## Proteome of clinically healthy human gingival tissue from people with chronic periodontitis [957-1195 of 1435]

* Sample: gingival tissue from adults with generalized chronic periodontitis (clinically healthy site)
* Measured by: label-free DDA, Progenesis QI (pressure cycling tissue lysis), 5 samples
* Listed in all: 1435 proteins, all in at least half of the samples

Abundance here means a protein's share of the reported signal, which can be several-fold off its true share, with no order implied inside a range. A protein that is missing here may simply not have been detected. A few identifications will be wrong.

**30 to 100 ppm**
Putative protein-lysine deacylase ABHD14B (ABHD14B); Aminoacyl tRNA synthase complex-interacting multifunctional protein 1 (AIMP1); Aminoacyl tRNA synthase complex-interacting multifunctional protein 2 (AIMP2); Aldo-keto reductase family 1 member C3 (AKR1C3); Aldehyde dehydrogenase family 3 member A2 (ALDH3A2); Acidic leucine-rich nuclear phosphoprotein 32 family member B (ANP32B); AP-1 complex subunit gamma-1 (AP1G1); AP-2 complex subunit alpha-2 (AP2A2); AP-2 complex subunit mu (AP2M1); Serum amyloid P-component (APCS); ADP-ribosylation factor 5 (ARF5); Aspartyl/asparaginyl beta-hydroxylase (ASPH); Argininosuccinate synthase (ASS1); Plasma membrane calcium-transporting ATPase 1 (ATP2B1/ATP2B2/ATP2B3/…).
Complement C4-A (C4A); Chromobox protein homolog 1 (CBX1); Collagen alpha-2(IV) chain (COL4A2); Cellular retinoic acid-binding protein 1 (CRABP1); Cytochrome c1, heme protein, mitochondrial (CYC1); 2,4-dienoyl-CoA reductase [(3E)-enoyl-CoA-producing], mitochondrial (DECR1); Eukaryotic translation initiation factor 3 subunit B (EIF3B); Eukaryotic translation initiation factor 3 subunit E (EIF3E); Eukaryotic initiation factor 4A-II (EIF4A2); EMILIN-1 (EMILIN1); Epoxide hydrolase 1 (EPHX1); Protein FAM49B (FAM49B); Glutathione S-transferase kappa 1 (GSTK1); Histone H1.1 (H1-1).
Hematological and neurological expressed 1-like protein (HN1L); Heterogeneous nuclear ribonucleoprotein A/B (HNRNPAB); Histidine-rich glycoprotein (HRG); Immunoglobulin heavy variable 3-15 (IGHV3-15); Immunoglobulin heavy variable 3-20 (IGHV3-20/IGHV3-21); Immunoglobulin kappa variable 1-13 (IGKV1-13); Importin subunit alpha-6 (KPNA5/KPNA1/KPNA6); Kinectin (KTN1); Laminin subunit beta-2 (LAMB2); Laminin subunit beta-3 (LAMB3); LIM and SH3 domain protein 1 (LASP1); Leucine-rich repeat-containing protein 47 (LRRC47); Lymphocyte-specific protein 1 (LSP1); Myeloperoxidase (MPO).
C-1-tetrahydrofolate synthase, cytoplasmic (MTHFD1); Alpha-soluble NSF attachment protein (NAPA); Asparagine--tRNA ligase, cytoplasmic (NARS1); NADH dehydrogenase [ubiquinone] 1 alpha subcomplex subunit 10, mitochondrial (NDUFA10); NADH dehydrogenase [ubiquinone] 1 alpha subcomplex subunit 13 (NDUFA13); NADH dehydrogenase [ubiquinone] iron-sulfur protein 2, mitochondrial (NDUFS2); Nucleolar protein 58 (NOP58); Nuclear protein localization protein 4 homolog (NPLOC4); Sterol-4-alpha-carboxylate 3-dehydrogenase, decarboxylating (NSDHL); Polyadenylate-binding protein 2 (PABPN1); Poly [ADP-ribose] polymerase 1 (PARP1); Pyruvate dehydrogenase E1 component subunit beta, mitochondrial (PDHB); ATP-dependent 6-phosphofructokinase, liver type (PFKL); Inorganic pyrophosphatase 2, mitochondrial (PPA2).
Protein phosphatase 1 regulatory subunit 7 (PPP1R7); Pre-mRNA-processing factor 19 (PRPF19); Proteasome subunit beta type-10 (PSMB10); Proteasome subunit beta type-5 (PSMB5); 26S proteasome non-ATPase regulatory subunit 6 (PSMD6); Ras-related protein Rab-5B (RAB5B); Ras-related protein Rab-5C (RAB5C); Ras-related protein Rab-8A (RAB8A); Serine--tRNA ligase, cytoplasmic (SARS1); Vesicle-trafficking protein SEC22b (SEC22B); Protein transport protein Sec23B (SEC23B); Splicing factor 1 (SF1); Endophilin-A2 (SH3GL1/SH3GL2); Sorting nexin-3 (SNX3).
Serrate RNA effector molecule homolog (SRRT); Putative protein FAM10A5 (ST13P5); Succinate--CoA ligase [GDP-forming] subunit beta, mitochondrial (SUCLG2); SUN domain-containing protein 2 (SUN2); Transgelin (TAGLN); UDP-glucose:glycoprotein glucosyltransferase 1 (UGGT1/UGGT2); General vesicular transport factor p115 (USO1).

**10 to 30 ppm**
ATP-binding cassette sub-family E member 1 (ABCE1); 3-ketoacyl-CoA thiolase, peroxisomal (ACAA1); 3-ketoacyl-CoA thiolase, mitochondrial (ACAA2); Low molecular weight phosphotyrosine protein phosphatase (ACP1); Proteasomal ubiquitin receptor ADRM1 (ADRM1); Apoptosis-inducing factor 1, mitochondrial (AIFM1); Adenylate kinase isoenzyme 1 (AK1); Aldo-keto reductase family 1 member C2 (AKR1C2); Delta-1-pyrroline-5-carboxylate dehydrogenase, mitochondrial (ALDH4A1); Fructose-bisphosphate aldolase C (ALDOC); Aminopeptidase N (ANPEP); AP-2 complex subunit beta (AP2B1); Acylamino-acid-releasing enzyme (APEH).
ADP-ribosylation factor-like protein 8B (ARL8B); V-type proton ATPase subunit E 1 (ATP6V1E1); Mitotic checkpoint protein BUB3 (BUB3); Complement component C8 beta chain (C8B); Caprin-1 (CAPRIN1); Caspase-1 (CASP1); Cell cycle and apoptosis regulator protein 2 (CCAR2); Chromodomain-helicase-DNA-binding protein 4 (CHD4/CHD3); Chloride intracellular channel protein 4 (CLIC4); Coactosin-like protein (COTL1); Casein kinase I isoform alpha (CSNK1A1/CSNK1A1L); Dipeptidyl peptidase 1 (CTSC); Cullin-3 (CUL3).
Nucleolar RNA helicase 2 (DDX21/DDX50); Probable ATP-dependent RNA helicase DDX5 (DDX5); Diacylglycerol kinase alpha (DGKA); ATP-dependent RNA helicase DHX15 (DHX15); Dihydrolipoyllysine-residue acetyltransferase component of pyruvate dehydrogenase complex, mitochondrial (DLAT); Dihydrolipoyl dehydrogenase, mitochondrial (DLD); Dihydrolipoyllysine-residue succinyltransferase component of 2-oxoglutarate dehydrogenase complex, mitochondrial (DLST); DnaJ homolog subfamily B member 11 (DNAJB11); Dynamin-2 (DNM2/DNM3); Dipeptidyl peptidase 2 (DPP7); Cytoplasmic dynein 1 light intermediate chain 2 (DYNC1LI2); Enoyl-CoA delta isomerase 1, mitochondrial (ECI1); Endothelial differentiation-related factor 1 (EDF1).
Early endosome antigen 1 (EEA1); Eukaryotic translation elongation factor 1 epsilon-1 (EEF1E1); EF-hand domain-containing protein D2 (EFHD2/EFHD1); 116 kDa U5 small nuclear ribonucleoprotein component (EFTUD2); Eukaryotic translation initiation factor 2 subunit 1 (EIF2S1); Eukaryotic translation initiation factor 3 subunit C (EIF3C); Eukaryotic translation initiation factor 3 subunit D (EIF3D); Eukaryotic translation initiation factor 3 subunit H (EIF3H); Eukaryotic initiation factor 4A-III (EIF4A3); Eukaryotic translation initiation factor 4 gamma 2 (EIF4G2); Protein 4.1 (EPB41); Electron transfer flavoprotein subunit beta (ETFB); Phenylalanine--tRNA ligase alpha subunit (FARSA).
Phenylalanine--tRNA ligase beta subunit (FARSB); Four and a half LIM domains protein 1 (FHL1); Mitochondrial fission 1 protein (FIS1); Filaggrin (FLG); Lysosomal alpha-glucosidase (GAA); Rab GDP dissociation inhibitor alpha (GDI1); Glutamine synthetase (GLUL); Glia maturation factor beta (GMFB/GMFG); Guanine nucleotide-binding protein G(s) subunit alpha isoforms short (GNAS); Glucosamine-6-phosphate deaminase 1 (GNPDA1); Glutathione S-transferase Mu 3 (GSTM3); General transcription factor II-I (GTF2I); Histone H1.10 (H1-10).
Histone H2A type 2-A (H2AC18/H2AC20); Histidine--tRNA ligase, mitochondrial (HARS2); Heme-binding protein 2 (HEBP2); 3-hydroxyisobutyryl-CoA hydrolase, mitochondrial (HIBCH); HLA class II histocompatibility antigen, DP beta 1 chain (HLA-DPB1); Hydroxymethylglutaryl-CoA synthase, cytoplasmic (HMGCS1); Very-long-chain 3-oxoacyl-CoA reductase (HSD17B12); Heat shock 70 kDa protein 4L (HSPA4L); Heat shock protein 105 kDa (HSPH1); Ig heavy chain V-III region LAY (HV314_HUMAN); Inositol monophosphatase 2 (IMPA2); Importin-5 (IPO5); BTB/POZ domain-containing protein KCTD12 (KCTD12).
Kallikrein-14 (KLK14); Ig kappa chain V-I region Wes (KV119_HUMAN); Ig kappa chain V-III region B6 (KV301_HUMAN); Leucine--tRNA ligase, cytoplasmic (LARS1); Vesicular integral-membrane protein VIP36 (LMAN2); S-adenosylmethionine synthase isoform type-2 (MAT2A); Mannosyl-oligosaccharide glucosidase (MOGS); Mitochondrial carrier homolog 2 (MTCH2); Protein LYRIC (MTDH); Unconventional myosin-If (MYO1F/MYO1E); N-acetylneuraminate-9-phosphate synthase (NANS); NADH dehydrogenase [ubiquinone] 1 alpha subcomplex subunit 9, mitochondrial (NDUFA9); Nidogen-1 (NID1).
Protein NipSnap homolog 1 (NIPSNAP1/NIPSNAP2); NAD(P) transhydrogenase, mitochondrial (NNT); Nucleolar protein 56 (NOP56); Vesicle-fusing ATPase (NSF); Nucleobindin-1 (NUCB1); Nucleobindin-2 (NUCB2); ADP-sugar pyrophosphatase (NUDT5); Olfactomedin-like protein 1 (OLFML1); Platelet-activating factor acetylhydrolase IB subunit alpha1 (PAFAH1B3); Bifunctional phosphoribosylaminoimidazole carboxylase/phosphoribosylaminoimidazole succinocarboxamide synthetase (PAICS); PDZ and LIM domain protein 5 (PDLIM5); Prefoldin subunit 2 (PFDN2); Serine/threonine-protein phosphatase PP1-alpha catalytic subunit (PPP1CA).
RelA-associated inhibitor (PPP1R13L); Serine/threonine-protein phosphatase 2A 55 kDa regulatory subunit B alpha isoform (PPP2R2A/PPP2R2D); Calcineurin subunit B type 1 (PPP3R1); Palmitoyl-protein thioesterase 1 (PPT1); Protein PRRC1 (PRRC1); Proteasome subunit alpha type-4 (PSMA4/GGT7); Proteasome subunit beta type-6 (PSMB6); Proteasome subunit beta type-8 (PSMB8); Proteasome subunit beta type-9 (PSMB9); 26S proteasome non-ATPase regulatory subunit 1 (PSMD1); 26S proteasome non-ATPase regulatory subunit 2 (PSMD2); 26S proteasome non-ATPase regulatory subunit 4 (PSMD4/PIPSL); 26S proteasome non-ATPase regulatory subunit 7 (PSMD7).
Proteasome activator complex subunit 3 (PSME3); Ras-related protein Rab-25 (RAB25); Ras-related protein Rab-6A (RAB6A); Ran GTPase-activating protein 1 (RANGAP1); RNA-binding protein 39 (RBM39); RNA-binding protein 8A (RBM8A); Reticulocalbin-2 (RCN2); Aminopeptidase B (RNPEP); Large ribosomal subunit protein eL34 (RPL34); Large ribosomal subunit protein eL33 (RPL35A); Small COPII coat GTPase SAR1A (SAR1A/SAR1B); Lysosome membrane protein 2 (SCARB2); Syndecan-1 (SDC1).
Protein transport protein Sec31A (SEC31A); Methanethiol oxidase (SELENBP1); Septin-11 (SEPTIN11); Alpha-2-antiplasmin (SERPINF2); Splicing factor 3B subunit 1 (SF3B1); Serine hydroxymethyltransferase, cytosolic (SHMT1); Serine hydroxymethyltransferase, mitochondrial (SHMT2); Small nuclear ribonucleoprotein-associated proteins B and B' (SNRPB); Sorting nexin-1 (SNX1); Sorting nexin-2 (SNX2); Sorting nexin-5 (SNX5); Extracellular superoxide dismutase [Cu-Zn] (SOD3); Signal peptidase complex subunit 3 (SPCS3).
Serine/arginine-rich splicing factor 6 (SRSF6/SRSF4); Signal transducer and activator of transcription 1-alpha/beta (STAT1); Syntaxin-7 (STX7); Sulfotransferase 2B1 (SULT2B1); Antigen peptide transporter 1 (TAP1); Threonine--tRNA ligase 1, cytoplasmic (TARS1/TARS3); Transmembrane emp24 domain-containing protein 9 (TMED9); Putative divalent cation/proton antiporter TMEM165 (TMEM165); Transmembrane protease serine 11E (TMPRSS11E); Tropomyosin alpha-1 chain (TPM1); Tropomyosin beta chain (TPM2); Tubulin beta-1 chain (TUBB1); Twinfilin-2 (TWF2).
SUMO-conjugating enzyme UBC9 (UBE2I); Ubiquilin-1 (UBQLN1/UBQLN4); Protein unc-45 homolog A (UNC45A); von Willebrand factor (VWF); Tryptophan--tRNA ligase, cytoplasmic (WARS1); Actin-binding protein WASF2 (WASF2).